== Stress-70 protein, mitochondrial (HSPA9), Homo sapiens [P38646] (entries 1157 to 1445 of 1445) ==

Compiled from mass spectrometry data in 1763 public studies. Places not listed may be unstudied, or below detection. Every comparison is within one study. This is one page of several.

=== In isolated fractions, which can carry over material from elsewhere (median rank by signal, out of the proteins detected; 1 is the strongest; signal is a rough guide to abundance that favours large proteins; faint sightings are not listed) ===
circulating angiogenic cells, culture medium: rank 220 of 1100 (1 study)
HIPEC cells, extracellular vesicles (Homo sapiens with Human betaherpesvirus 5): rank 310 of 2300 (1 study)
skin, amyloid fibril extract: rank 280 of 1900 (1 study)
HCC4018 cells, culture medium: rank 250 of 1500 (1 study)
WI-26 fibroblasts, culture medium: rank 290 of 2000 (1 study)
U2OS cells, chromatin: rank 400 of 3600 (2 studies, 170 to 630)
CD138+ myeloma plasma cells, cell surface: rank 150 of 510 (1 study)
LS1034 cells, culture medium: rank 510 of 5700 (1 study)
H522 cells, culture medium: rank 240 of 1300 (1 study)
BJAB cells, cell surface: rank 210 of 940 (1 study)
lung, soluble fraction: rank 330 of 2300 (1 study)
SK-N-AS cells, plasma membrane: rank 460 of 4400 (1 study)
A431 cells, culture medium: rank 240 of 1100 (1 study)
N/TERT keratinocytes, culture medium: rank 200 of 740 (1 study)
MDA-MB-231 cells, cytosol: rank 470 of 4200 (1 study)
1411H cells, culture medium: rank 230 of 990 (1 study)
blood plasma, extracellular vesicles: rank 380 of 2700 (2 studies, 190 to 580)
lung fibroblasts, extracellular matrix: rank 220 of 850 (1 study)
Jurkat cells, SMA-resistant membranes: rank 290 of 1500 (1 study)
MDS-L cells, nucleus: rank 370 of 2400 (1 study)
middle frontal gyrus, membranes: rank 310 of 1700 (1 study)
LoVo cells, extracellular vesicles: rank 340 of 2000 (1 study)
MIA PaCa-2 cells, cell surface: rank 280 of 1300 (1 study)
A549 cells, late endosomes (Homo sapiens with Influenza A virus): rank 660 of 7200 (1 study)
Kelly cells, plasma membrane: rank 450 of 3400 (1 study)
frontal cortex, sarkosyl-insoluble fraction: rank 210 of 720 (1 study)
iPSC-derived astrocytes, extracellular vesicles (Homo sapiens with JC polyomavirus): rank 480 of 3600 (1 study)
T128 cells, cell surface: rank 420 of 2800 (1 study)
U2OS cells, microtubule-enriched residue: rank 430 of 2800 (1 study)
cerebral organoids, extracellular vesicles: rank 280 of 1300 (1 study)
Brodmann area 39 cortex, sarkosyl-insoluble fraction: rank 280 of 1200 (1 study)
platelets, secretome: rank 360 of 1900 (1 study)
HEK293 cells, chromatin: rank 550 of 4500 (1 study)
cerebral cortex, sarkosyl-insoluble fraction: rank 360 of 1800 (1 study)
Huh7 cells, nucleus: rank 550 of 4200 (1 study)
BxPC-3 cells, culture medium: rank 430 of 2600 (1 study)
frontal cortex, high-speed pellet: rank 280 of 1100 (1 study)
hemodialysis filter membrane eluate, eluate: rank 280 of 1000 (1 study)
mammary epithelial cells, ribosomes: rank 260 of 880 (1 study)
SH-SY5Y cells, plasma membrane: rank 600 of 4600 (1 study)
rhabdomyosarcoma cells, membranes: rank 600 of 4500 (1 study)
frontal cortex, extracellular matrix: rank 270 of 900 (1 study)
iPSC-derived astrocytes, extracellular vesicles: rank 540 of 3600 (1 study)
aorta, whole extract: rank 400 of 2000 (1 study)
coronary artery endothelial cells, nucleus: rank 310 of 1200 (1 study)
THP-1 cells, culture medium: rank 410 of 2000 (1 study)
MOLM-14 cells, extracellular vesicles: rank 490 of 2800 (1 study)
HCT116 cells, culture medium: rank 460 of 2400 (2 studies, 380 to 530)
SUIT-2 cells, culture medium: rank 410 of 1900 (1 study)
HBEC34-KT cells, culture medium: rank 350 of 1400 (1 study)
fetal cortex cerebroids, insoluble extracellular matrix fraction: rank 480 of 2500 (1 study)
HFFF-TERT fibroblasts, cell surface: rank 410 of 1900 (2 studies, 340 to 490)
LoVo cells, culture medium: rank 440 of 2100 (1 study)
NCI-H2081 cells, culture medium: rank 370 of 1400 (1 study)
glioblastoma cells, culture medium: rank 470 of 2300 (2 studies, 400 to 540)
RPE-1 cells, cell-derived extracellular matrix: rank 340 of 1200 (1 study)
PNT2 cells, membranes: rank 540 of 3000 (1 study)
PANC-1 cells, culture medium: rank 530 of 2800 (1 study)
3D bone model, culture medium: rank 480 of 2300 (1 study)
IMR-5 cells, plasma membrane: rank 680 of 4500 (1 study)
skin, cellular extract: rank 390 of 1500 (1 study)
RPE1 cells, DNA-protein cross-links: rank 480 of 2200 (1 study)
A549 cells, early endosomes (Homo sapiens with Influenza A virus): rank 880 of 7400 (1 study)
Huh7 cells, culture medium: rank 400 of 1400 (1 study)
fibroblasts, culture medium: rank 440 of 1700 (1 study)
PANC-1 cells, cell surface: rank 410 of 1400 (1 study)
NGP cells, plasma membrane: rank 800 of 5500 (1 study)
DiFi cells, extracellular nanoparticles: rank 390 of 1300 (1 study)
A549 cells, culture medium: rank 590 of 2900 (2 studies, 400 to 780)
iPSC-derived cardiac fibroblast matrix, decellularized extracellular matrix: rank 840 of 5700 (1 study)
foreskin fibroblasts, nucleus: rank 770 of 4500 (1 study)
NBL-S cells, plasma membrane: rank 810 of 4800 (1 study)
Ewing sarcoma xenograft tumors, plasma membrane (Homo sapiens with Mus musculus): rank 510 of 1800 (1 study)
AC16 cells, extracellular vesicles: rank 550 of 2000 (1 study)
myotubes, culture medium: rank 620 of 2500 (1 study)
HEK293 cells, culture medium: rank 640 of 2500 (1 study)
HEK293T cells, extracellular vesicles: rank 930 of 4200 (1 study)
colorectal cancer organoids, culture medium: rank 920 of 3700 (1 study)
SW480 cells, culture medium: rank 1100 of 5100 (1 study)
NLF cells, plasma membrane: rank 1200 of 4300 (1 study)
NB-EBC1 cells, plasma membrane: rank 1500 of 5000 (1 study)

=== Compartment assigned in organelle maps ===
mitochondrion: U2OS cells, NCI-H1975 cells, NCI-H2009 cells, MRC-5 cells, fibroblasts, HFFF2 cells, liver, HEK293 cells, SGBS adipocytes, THP-1 cells, iNeurons, iPSC-CMs, CFBE41o- cells, A549 cells

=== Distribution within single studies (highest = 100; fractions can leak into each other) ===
SK-BR-3 cells 100, BT-549 cells 91, HCC1569 cells 80, HCC1937 cells 68, down to HCC70 cells 43
HCC2157 cells 100, BT-549 cells 86, SUM185PE cells 83, HCC1937 cells 70, down to MDA-MB-468 cells 57
induced pluripotent stem cells 100, neural progenitor cells 52, cortical neurons 48
hepatocytes 100, Kupffer cells 35, hepatic stellate cells 27, liver sinusoidal endothelial cells 17
SUP-B15 cells cell surface 100, RS4;11 cells cell surface 96, SEM cells cell surface 90, BV-173 cells cell surface 79, down to KOPN-8 cells cell surface 23
PLB-985 cells 100, HL-60 cells 91, SIG-M5 cells 89, OCI-AML2 cells 84, down to KG-1a cells 37
SK-MEL-1 cells 100, SH-4 cells 84, SK-MEL-3 cells 73, G-361 cells 54, down to RPMI-7951 cells 37
SU.86.86 cells 100, KYSE-270 cells 88, TT cells 70, COR-L24 cells 48
2102Ep cells 100, embryonic stem cells 56, foreskin fibroblasts 47
spinal cord 100, cerebral cortex 76, cerebellar cortex 76, medial ganglionic eminence 65, down to lateral ganglionic eminence 45
Caco-2 cells membranes 100, SK-BR-3 cells membranes 38, PNT2 cells membranes 28
fractions of trophectoderm stem cells: nanovesicles 100, whole 74, extracellular vesicles 22
HCT116 cells 100, HEK293T cells 72, U2OS cells 59, RPE1 cells 57
HLE cells 100, PLC/PRF/5 cells 87, HepG2 cells 84, HuH-1 cells 84, down to SNU-182 cells 41
K562 cells 100, SK-MEL-2 cells 75, LPS141 cells 75, NCI-H2030 cells 71, down to SK-MEL-147 cells 46
AsPC-1 cells 100, PANC-1 cells 97, MIA PaCa-2 cells 92, Panc 10.05 cells 83, down to SW1990 cells 53
PH5CM-LTb1 cells 100, HLE cells 91, PH5CH-LTm cells 85, PLC/PRF/5 cells 79, down to SNU-182 cells 37
OVSAHO cells 100, A2780 cells 51, IGROV1 cells 42, KURAMOCHI cells 42, down to NIH:OVCAR-3 cells 28
bone marrow reticulocytes 100, reticulocytes 1
gastric tumor tissue 100, gastric tumor tissue immune cells 48, gastric tumor stroma 38
fractions of neural stem cells: cytosol 100, whole 92, nucleus 36
NOMO-1 cells 100, K562 cells 80, MOLM-16 cells 47
MCF10A cells 100, BT-549 cells 53, MDA-MB-231 cells 24
fractions of HEK293T cells: whole 100, REEP5-positive ER membrane vesicles 51, microsomes 37
fractions of HEK293T cells: whole 100, SEC61b-positive ER membrane vesicles 55, microsomes 29
fractions of aorta: whole extract 100, heparin cation exchange peak 48, anion exchange late peak 31
fractions of MDA-MB-231 cells: motile vesicles 100, blebbisomes 49, large extracellular vesicles 24, small extracellular vesicles 2

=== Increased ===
human A375 melanoma cells | vemurafenib (24 h) vs untreated | 1.6× (n=3)
human A375 melanoma cells | CR-1-31-B (10 nM, 36 h) vs DMSO | 1.6× (n=4)
adrenal gland tissue from children | adrenocortical tumour vs normal adrenal tissue | 1.6× (n=32)
primary human brain astrocytes cultured from healthy cortical tissue | SARS-CoV-2 infection vs mock | 1.4× (n=3)
primary human brain astrocytes cultured from healthy cortical tissue | HIV-1 and SARS-CoV-2 co-infection vs mock | 1.7× (n=3)
primary B cells isolated from human peripheral blood and cultured | EBV infection (2 days) vs uninfected | 1.5× (n=3)
primary B cells isolated from human peripheral blood and cultured | EBV infection (4 days) vs uninfected | 1.9× (n=3)
primary B cells isolated from human peripheral blood and cultured | EBV infection (7 days) vs uninfected | 1.8× (n=3)
primary B cells isolated from human peripheral blood and cultured | EBV infection (14 days) vs uninfected | 1.7× (n=3)
primary B cells isolated from human peripheral blood and cultured | EBV infection (28 days) vs uninfected | 1.8× (n=3)
chromatin fraction of human BLaER1 cells | 24 h after induction vs uninduced, both DMSO vehicle | 1.5× (n=3)
sorted CD14++CD16- classical blood monocytes of adults | ARDS vs healthy control | 2.7× (n=4)
human bone marrow reticulocytes vs human circulating reticulocytes isolated from peripheral blood | bone marrow (immature) reticulocytes vs circulating reticulocytes | 210× (n=4)
human CD4+ T cells isolated from peripheral blood | anti-CD3/CD28 activation (12 h) vs unstimulated | 1.6× (n=3)
primary chronic lymphocytic leukemia B cells from peripheral blood of patients, cultured ex vivo | 96 h after BCR stimulation vs before stimulation | 1.7× (n=6)
colorectal cancer patient-derived organoid cells expanded in culture | interferon gamma (600 ng/ml, 48 h) vs DMSO vehicle control | 1.4× (n=3)
human neocortex-derived neuroepithelial stem cell cultures | 60 days of differentiation vs undifferentiated stem cells | 2× (n=3)
human neocortex-derived neuroepithelial stem cell cultures | 90 days of differentiation vs undifferentiated stem cells | 1.8× (n=3)
human neocortex-derived neuroepithelial stem cell cultures | 120 days of differentiation vs undifferentiated stem cells | 2.3× (n=2)
adipocytes differentiated in culture from stromal vascular fraction cells of human subcutaneous adipose tissue | rosiglitazone vs solvent control | 2.6× (n=7)
pan-cytokeratin-positive keratinocytes laser-microdissected from FFPE skin biopsies of people | toxic epidermal necrolysis vs healthy skin | 1.5× (n=5)
esophageal epithelial biopsies from adults | eosinophilic esophagitis vs healthy control | 1.5× (n=10)
culture medium of human HaCaT keratinocytes | V8 protease (24 h) vs vehicle control | 1.6× (n=5)
human HCC827 lung adenocarcinoma cells | gefitinib-resistant HCC827/GR vs parental HCC827 | 1.7× (n=3)
left ventricular heart tissue of humans | Barth syndrome vs non-failing donors | 1.8× (n=13)
human HFF-1 foreskin fibroblasts | HCMV infection (48 h) vs mock, in wild-type cells | 1.7× (n=4)
human HFF-1 foreskin fibroblasts | HCMV infection (72 h) vs mock, in wild-type cells | 2× (n=4)
human HFF-1 foreskin fibroblasts | HCMV infection (48 h) vs mock, in ZAP knockout cells | 1.7× (n=4)
human HFF-1 foreskin fibroblasts | HCMV infection (72 h) vs mock, in ZAP knockout cells | 2.2× (n=4)
human HL-60 acute myeloid leukemia cells | venetoclax-azacitidine resistant subline vs parental | 1.7× (n=4)
human HMC3 microglial cells | narciclasine (24 h) vs DMSO | 1.7× (n=3)
human HMC3 microglial cells | Torin2 (24 h) vs DMSO | 1.8× (n=3)
human Huh7 hepatoma cells | MERS-CoV infection (24 h) vs mock | 1.3× (n=3)
human imBMEP-A immortalized bone marrow erythroid progenitor cells | day 7 vs day 0 of differentiation | 1.7× (n=8)
NP-40-insoluble fraction of human IMR90 lung fibroblasts | replicative senescent vs proliferative | 1.6× (n=4)
NP-40-insoluble fraction of human IMR90 lung fibroblasts | replicative senescent vs proliferative, both ATP-supplemented | 2.2× (n=4)
day-12 induced neurons derived from human H9 embryonic stem cells | FAM134A/B/C, TEX264 and CCPG1 quintuple knockout vs wild type | 1.3× (n=3)
day-12 induced neurons derived from human H9 embryonic stem cells | CCPG1 loss added to FAM134A/B/C and TEX264 quadruple knockout (quintuple vs quadruple knockout) | 1.3× (n=3)
human induced pluripotent stem cells 201B7 vs human dermal fibroblasts HDF1388 in culture | iPSC 201B7 vs parental dermal fibroblasts | 1.8× (n=3)
infrarenal abdominal aorta tissue from human adults | aneurysm tissue without thrombus vs control aorta | 1.6× (n=5)
laser-microdissected inner epidermis (excluding stratum corneum) of human skin biopsies | lesional psoriasis skin vs healthy control skin | 1.6× (n=8)
small extracellular vesicles from the supernatant of human iPSC-derived astrocytes | JC polyomavirus infection (day 28) vs mock infection | 1.6× (n=4)
human iPSC-derived cardiomyocytes | day 60 vs day 5 of maturation, wild type | 1.8× (n=3)
human Ff-I01 iPSCs differentiated into hepatocyte-like cells in 2D culture | day 17 of differentiation vs day 0 iPSCs | 2.5× (n=2)
human Ff-I01 iPSCs differentiated into hepatocyte-like cells in 2D culture | day 21 of differentiation vs day 0 iPSCs | 1.7× (n=3)
human K562 chronic myeloid leukemia cells and their imatinib-resistant derivative ImR | imatinib-resistant ImR vs parental K562, both drug-free | 1.4× (n=4)
adjacent non-tumour kidney tissue from patients with chromophobe renal cell carcinoma | chromophobe renal cell carcinoma tumour vs adjacent healthy kidney tissue | 1.8× (n=10)
immortalized human KM155C25 skeletal muscle satellite cells | differentiation day 3 (72 h) vs proliferating myoblasts (day -1) | 1.4× (n=3)
immortalized human KM155C25 skeletal muscle satellite cells | differentiation day 4 (96 h) vs proliferating myoblasts (day -1) | 1.5× (n=3)
immune cell-depleted cell pellets (tumor, hepatocyte and stromal cells) from liver tissue of patients with hepatocellular carcinoma | hepatocellular carcinoma tumor vs adjacent non-tumorous liver | 1.8× (n=29)
monocyte-derived myeloid cells from healthy human blood donors vs monocytes from healthy human blood donors | M1 macrophages vs monocytes | 2.2× (n=3)
monocyte-derived myeloid cells from healthy human blood donors vs monocytes from healthy human blood donors | M2 macrophages vs monocytes | 2× (n=3)
serum-free culture medium of human MDA-MB-231 breast cancer cells | palbociclib (7 days) vs DMSO | 2.4× (n=3)
meningioma tumor tissue from patients | grade 2 vs grade 1 meningioma | 2.4× (n=5)
human MIA PaCa-2 pancreatic cancer cells | JPH203 vs untreated | 1.3× (n=3)
human MM.1S multiple myeloma cells | E14 (1 µM, 18 h) vs DMSO | 1.6× (n=4)
primary human myotubes differentiated in culture from skeletal muscle myoblasts in serum-free medium | day 10 vs day 1 of differentiation, with IGF1 | 1.5× (n=4)
cytosol of neutrophils from human blood | neutrophils from G-CSF-treated donors vs healthy donors | 14× (n=3)
human OMM2.5 uveal melanoma cells expressing Cas9 with a doxycycline-inducible CDS2 sgRNA | doxycycline-induced CDS2 knockout vs DMSO vehicle | 1.3× (n=3)
formalin-fixed paraffin-embedded pancreas tissue from people | acinar cell carcinoma vs normal | 1.8× (n=9)
pancreatic cells differentiated in vitro from human embryonic stem cell line HUES8 | day 59 duct-like organoids vs day 13 pancreatic progenitors | 1.6× (n=3)
prostate tissue from men after radical prostatectomy | prostate cancer (all five grades pooled) vs benign prostatic hyperplasia | 1.9× (n=5)
in vitro differentiated human SGBS adipocytes | 10 µM TCBPA vs DMSO (8 days) | 1.5× (n=4)
vastus lateralis skeletal muscle of adult men | long-term endurance training vs untrained, in men | 1.4× (n=9)
human SW620 colorectal adenocarcinoma cells vs human SW480 colorectal adenocarcinoma cells | SW620 vs SW480 cells | 1.3× (n=3)
in vitro stimulated primary human T cells | chronic vs acute stimulation at day 8 | 1.9× (n=3)
human THP-1 cells | Semliki Forest virus infection vs mock | 1.7× (n=4)
PMA-differentiated human THP-1 macrophages | MVA infection (12 h) vs mock-infected (12 h) | 1.3× (n=2)
PMA-differentiated human THP-1 macrophages vs human THP-1 cells | PMA-differentiated M0 macrophages vs undifferentiated THP-1 monocytes | 1.7× (n=3)
chromatin fraction of human U2OS cells | H2O2 (60 min) vs untreated | 3× (n=4)
human UM-Chor1 chordoma cells expressing Cas9 | TBXT-inhibiting DARPin D4 vs control DARPin E3_5, both with non-targeting sgRNA | 1.6× (n=3)
human UM-Chor1 chordoma cells expressing Cas9 | TBXT-inhibiting DARPin D4 vs control DARPin E3_5, both with IGFBP3 knockout | 1.7× (n=3)
urine of human adults | Crohn's disease vs healthy controls | 1.6× (n=50)

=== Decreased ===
large extracellular vesicles isolated from blood plasma of healthy adults | 7 days storage vs immediate processing, citrate tube | 3.2× (n=3)
human BT-549 breast cancer cells vs human MCF-10A breast epithelial cells | BT-549 triple-negative breast cancer cells vs non-tumorigenic MCF-10A cells | 1.8× (n=9)
human cerebral organoids derived from stem cells | day 25 vs day 0 of differentiation | 1.8× (n=4)
human cerebral organoids derived from stem cells | day 43 vs day 0 of differentiation | 2.2× (n=4)
human cerebral organoids derived from stem cells | day 70 vs day 0 of differentiation | 2.3× (n=4)
human cerebral organoids derived from stem cells | day 120 vs day 0 of differentiation | 2.1× (n=4)
10-week cortical organoids differentiated from human induced pluripotent stem cells vs human induced pluripotent stem cells (UCLiOO017-A-1 line) | cortical organoids (IDMA medium) vs undifferentiated iPSCs | 1.9× (n=3)
embryoid bodies differentiated from human hi12 iPSCs vs human hi12 induced pluripotent stem cells | embryoid bodies vs iPSCs | 1.4× (n=3)
embryoid bodies differentiated from human H9 embryonic stem cells vs human H9 embryonic stem cells | embryoid body differentiation vs undifferentiated stem cells | 1.5× (n=3)
embryoid bodies differentiated from human HS980 embryonic stem cells vs human HS980 embryonic stem cells | embryoid body differentiation vs undifferentiated stem cells | 1.7× (n=3)
human HEK293T cells | MLN4924 vs DMSO in cysteine-free medium | 1.5× (n=4)
human induced pluripotent stem cells undergoing hepatogenic differentiation | day 12 of hepatogenic differentiation vs day 0 undifferentiated | 2.2× (n=4)
hepatic progenitor cells (day 9 of differentiation) derived from human embryonic stem cells | HNF4A DNA-binding domain deletion vs wild type, at day 9 | 1.7× (n=4)
immature hepatocytes (day 16 of differentiation) derived from human embryonic stem cells | HNF4A DNA-binding domain deletion vs wild type, at day 16 | 1.5× (n=4)
human hTERT RPE-1 retinal pigment epithelial cells | ionizing radiation-induced senescence vs proliferating cells | 1.5× (n=4)
human hiPSC-derived Ngn2-induced neurons vs human hiPSCs | Ngn2-induced neurons (18 days) vs hiPSCs | 2.1× (n=2)
H9 human embryonic stem cells differentiating into induced neurons by NGN2 induction | day 1 vs day 0 of neuronal differentiation | 1.5× (n=2)
H9 human embryonic stem cells differentiating into induced neurons by NGN2 induction | day 2 vs day 0 of neuronal differentiation | 1.8× (n=2)
H9 human embryonic stem cells differentiating into induced neurons by NGN2 induction | day 4 vs day 0 of neuronal differentiation | 2.2× (n=2)
H9 human embryonic stem cells differentiating into induced neurons by NGN2 induction | day 6 vs day 0 of neuronal differentiation | 2.7× (n=2); this study has 3 more such comparisons
human iPSC-derived NGN2-induced glial-free excitatory neurons (igNeurons) differentiated from iPSCs | 9 days of differentiation vs undifferentiated iPSCs | 2.3× (n=3)
human induced pluripotent stem cells differentiated into keratinocytes in culture | day 17 of differentiation vs day 0 | 1.9× (n=5)
human KOLF2.1J iPSCs differentiated into neurons in culture | day 3 of neuronal differentiation vs undifferentiated iPSCs | 1.5× (n=5)
human Ff-I01 iPSCs differentiated into hepatocyte-like cells in 2D culture | day 4 of differentiation vs day 0 iPSCs | 1.5× (n=2)
human Ff-I01 iPSCs differentiated into hepatocyte-like cells in 2D culture | day 9 of differentiation vs day 0 iPSCs | 1.5× (n=3)
human Ff-I01 iPSCs differentiated into hepatocyte-like cells in 2D culture | day 11 of differentiation vs day 0 iPSCs | 1.3× (n=3)
RIPA-insoluble protein fraction of human liver tissue | severe alcohol-related hepatitis vs healthy liver | 2× (n=11)
human LUHMES cells differentiated towards neurons in culture | day 15 of differentiation vs day 0, wild type | 2.3× (n=3)
membrane proteins from human lung adenocarcinoma cell lines | CL1-5 cell line vs CL1-0 cell line | 1.6× (n=3)
airway cells laser-microdissected from human lung tissue sections | fibrotic uninvolved airways vs non-fibrotic control airways | 1.7× (n=6)
airway cells laser-microdissected from human lung tissue sections | fibrotic honeycomb airways vs non-fibrotic control airways | 1.8× (n=6)
human MCF10A cells | TGF-β1 (10 days) vs untreated | 1.4× (n=2)
human MDA-MB-231 triple-negative breast cancer cells | TR-57 (150 nM, 48 h) vs DMSO vehicle | 1.7× (n=11)
human MDA-MB-231 breast cancer cells vs human MCF-10A breast epithelial cells | MDA-MB-231 triple-negative breast cancer cells vs non-tumorigenic MCF-10A cells | 4.1× (n=9)
albumin-depleted conditioned medium from human MHCC97L hepatocellular carcinoma cells | SORT1 overexpression vs empty vector | 2× (n=3)
extracellular vesicles secreted by human MOLM-14 acute myeloid leukemia cells | 100 nM crenolanib vs DMSO control | 1.3× (n=3)
neural progenitor cells differentiated from human induced pluripotent stem cells vs human induced pluripotent stem cells | neural progenitor cells vs pluripotent stem cells | 1.7× (n=6)
iPSC-derived neural stem cells from human donors | 3D neurosphere culture vs 2D monolayer culture | 1.5× (n=5)
3D neural stem cell spheroids derived from human SBAD2 iPSCs by neural induction vs human SBAD2 induced pluripotent stem cells | day 21 neural stem cells vs day 0 iPSCs | 2.2× (n=5)
formalin-fixed paraffin-embedded pancreas tissue from people | pancreatoblastoma vs acinar cell carcinoma | 2.3× (n=10)
human PC3 prostate cancer cells vs human RWPE-1 benign prostate epithelial cells | PC3 prostate cancer cells vs benign RWPE-1 cells, both in MEM | 2.2× (n=3)
human RD embryonal rhabdomyosarcoma cells | STAU1 knockdown vs control | 1.6× (n=3)
human ReNcell neural stem cells differentiated into neurons | day 3 vs day 0 of neuronal induction, 2D culture | 1.4× (n=2)
human ReNcell neural stem cells differentiated into neurons | day 8 vs day 0 of neuronal induction, 2D culture | 1.3× (n=2)
sonicate fluid from arthroplasty components removed at revision surgery from people | periprosthetic joint infection vs non-infectious arthroplasty failure | 2.5× (n=24)
human pluripotent stem cells differentiating into cerebral organoids | 8 days vs 0 min of differentiation | 1.4× (n=4)
human naive pluripotent stem cells differentiated in 2D culture toward trophectoderm | 2% DMSO vs N2B27 medium without DMSO | 1.6×

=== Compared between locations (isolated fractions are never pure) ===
Homo sapiens | embryonal carcinoma cells vs foreskin fibroblasts | 2.3× higher (n=3)
Homo sapiens A549 cells | late vs early endosomes, infected without amphotericin B | 1.6× higher (n=3)
guanidine-HCl extracts of thoracic aortic aneurysm tissue from patients | anion exchange late peak vs protein extract | 2.1× lower (n=3)
guanidine-HCl extracts of thoracic aortic aneurysm tissue from patients | anion exchange early peak vs protein extract | 5.4× lower (n=3)
guanidine-HCl extracts of thoracic aortic aneurysm tissue from patients | heparin cation exchange peak vs protein extract | 2.4× lower (n=4)
extracellular vesicles isolated by density gradient from postmortem brain tissue of individuals with Alzheimer's disease | density fraction 4 (endo-lysosomal-enriched EVs) vs fraction 1 (plasma membrane-enriched EVs) | 1.7× lower (n=8)
extracellular vesicles isolated by density gradient from postmortem brain tissue of individuals with Alzheimer's disease | density fraction 7 (mitochondria-enriched EVs) vs fraction 4 (endo-lysosomal-enriched EVs) | 3.7× higher (n=8)
extracellular vesicles isolated by density gradient from postmortem brain tissue of individuals with Alzheimer's disease | density fraction 8 vs fraction 1 | 3.9× higher (n=5)
archival FFPE triple-negative breast cancer tissue, laser-microdissected cellular neighborhoods | immune-enriched vs tumor-enriched cellular neighborhood | 2× lower (n=4)
Homo sapiens cardiac progenitor cells extracellular vesicles | P1 subpopulation vs unfractionated bulk sEVs | 2.8× lower (n=4)
Homo sapiens cardiac progenitor cells extracellular vesicles | P2 subpopulation vs unfractionated bulk sEVs | 1.9× lower (n=4)
small extracellular vesicles from human cardiac progenitor cell cultures, SEC-separated | P3 vs P2 subpopulation | 2.2× higher (n=4)
Homo sapiens CD4+ T cells | membrane/organelle fraction vs cytosol, resting cells | 4.9× higher (n=3)
Homo sapiens | artery vs adjacent parenchyma, non-demented control | 1.6× lower (n=4)
Homo sapiens cultured cells | nucleus vs cytoplasm in mock-infected cells | 3.1× lower (n=4)
Homo sapiens | cultured fibroblasts vs cultured keratinocytes | 2× lower (n=5)
Homo sapiens | foreskin fibroblasts vs H9 embryonic stem cells | 1.4× lower (n=3)
Homo sapiens | foreskin fibroblasts vs HS980 embryonic stem cells | 1.4× lower (n=3)
Homo sapiens foreskin fibroblasts | nuclear vs cytoplasmic fraction, mock-infected | 3.8× lower (n=3)
Homo sapiens | tumor cell regions vs cancer-associated fibroblast regions | 2.6× higher (n=3)
Homo sapiens HEK293F cells | nuclear fraction vs cytoplasmic fraction | 2.4× lower (n=4)
human HEK293T cells expressing cleavable epitope-tagged REEP5 | microsomes vs cell lysate | 2.8× lower (n=3)
human HEK293T cells expressing cleavable epitope-tagged SEC61b | microsomes vs cell lysate | 3.3× lower (n=3)
Homo sapiens | hepatic stellate cells vs hepatocytes | 3.4× lower (n=3)
Homo sapiens | hiPS cells vs HEK293 cells, both carrying inducible KRAB-dCas9 | 2.3× higher (n=3)
Homo sapiens iPSC-derived cortical neurons | neurites vs somata, wild-type ZNF804A | 1.6× lower (n=5)
extracellular vesicles from conditioned medium of human Jurkat cells | 30,000 g pellet vs 10,000 g pellet | 2.9× lower (n=3)
extracellular vesicles from conditioned medium of human Jurkat cells | 100,000 g pellet vs 10,000 g pellet | 4.5× lower (n=3)
Homo sapiens | KURAMOCHI vs OVSAHO cells | 2.4× lower (n=6)
Homo sapiens | liver sinusoidal endothelial cells vs hepatocytes | 5.9× lower (n=3)
Homo sapiens | low-density vs normal-density neutrophils, both from G-CSF-treated donors | 1.8× higher (n=6)
Homo sapiens | low-density vs normal-density neutrophils, both after surgery | 2.9× higher (n=4)
laser-microdissected formalin-fixed paraffin-embedded lung sections from people with idiopathic pulmonary fibrosis | blood vessels vs alveoli | 1.7× lower (n=3)
extracellular vesicles from human MDA-MB-231 breast cancer cells | MoVes vs small EVs | 47× higher (n=3)
human neural stem cells | nucleus vs whole cell input | 2.6× lower (n=4)
human neural stem cells | nucleus vs cytosol | 2.8× lower (n=4)
Homo sapiens | stroma vs tumor epithelium | 2× lower (n=15)
Homo sapiens | subacromial bursa vs supraspinatus tendon | 1.5× higher (n=7)
human SW480 colorectal cancer cells | small extracellular vesicles vs cell lysate | 31× lower (n=3)
human SW480 colorectal cancer cells | large extracellular vesicles vs cell lysate | 110× lower (n=3)
human SW480 colorectal cancer cells | small membrane-bound remnants vs cell lysate | 6.1× lower (n=3)
human SW620 colorectal cancer cells | large extracellular vesicles vs cell lysate | 77× lower (n=3)
human SW620 colorectal cancer cells | small membrane-bound remnants vs cell lysate | 7.6× lower (n=3)
Homo sapiens | fibroblast-like synoviocytes vs mesenchymal stromal cells | 1.7× lower (n=5)
Homo sapiens trophectoderm stem cells | extracellular vesicles vs whole cell lysate | 3.2× lower (n=6)

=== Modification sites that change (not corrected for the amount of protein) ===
K106 GlyGly(K) remnant of ubiquitin and ISG15 conjugation (P38646): lipid droplets isolated from oleic acid-treated, Mycobacterium tuberculosis-infected human THP-1 macrophages | ISG15 knockdown vs control | quantified only in Control (n=3)
K121 acetylation (P38646): human JJN3 multiple myeloma cells | KANSL2 knockout vs wild type | 2.9× lower (n=4)
K121 GlyGly(K) remnant of ubiquitin and ISG15 conjugation (P38646): lipid droplets isolated from oleic acid-treated, Mycobacterium tuberculosis-infected human THP-1 macrophages | ISG15 knockdown vs control | 4× lower (n=3)
K567 acetylation (P38646): human HAP1 cells | HDAC3 knockout with catalytically inactive HDAC3 vs wild type | 1.4× higher (n=3)
S162 phosphorylation (P38646): human DLD-1 cells | 10% serum (10 min) vs untreated | 1.9× lower (n=4)
S162 phosphorylation (P38646): human ML-1 cells | 10% serum (10 min) vs untreated | 22× lower (n=4)
S29 phosphorylation (P38646): human BE(2)-C MYCN-amplified neuroblastoma cells | MitoQ vs untreated | quantified only in MitoQ (n=3)
S627 phosphorylation (P38646): human MCF7 breast cancer cells | long-term oestrogen deprivation (LTED) vs estradiol-supplemented wild type | 4.1× lower (n=3)
S627 phosphorylation (P38646): human RC-K8 lymphoma cell clones | ZNF217 knockout vs wild type | 2.2× lower (n=4)
S664 phosphorylation (P38646): human PANC-1 pancreatic carcinoma cells | vvDD-IL2 vaccinia virus infection vs mock | 1.6× higher (n=4)
S665 phosphorylation (P38646): human PANC-1 pancreatic carcinoma cells | vvDD-IL2 vaccinia virus infection vs mock | 1.5× higher (n=4)
T466 phosphorylation (P38646): human RPE-1 retinal pigment epithelial cells | kinase-dead DYRK1A(K188R)-SFB vs wild-type DYRK1A-SFB overexpression | 1.4× lower (n=4)
T87 phosphorylation (P38646): human cardiac myocytes (HCM) in culture | 10% serum (10 min) vs untreated | 2.9× lower (n=4)
Y118 phosphotyrosine (P38646): human TMD8 lymphoma cells expressing BTK | pirtobrutinib vs DMSO in BTK L528W cells | 2.3× lower (n=3)
Y196 phosphorylation (P38646): human ML-1 cells | 10% serum (10 min) vs untreated | 1.9× lower (n=4)